het-c (Glycine rich protein) in Neurospora crassa [Q7RW88]

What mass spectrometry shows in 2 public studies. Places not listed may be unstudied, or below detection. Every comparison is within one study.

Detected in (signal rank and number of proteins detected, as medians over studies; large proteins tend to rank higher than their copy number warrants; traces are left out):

cultured cells | no. 970 of 3600 (1 study)
conidia | no. 1100 of 3600 (1 study)
mycelium | no. 1100 of 3600 (1 study)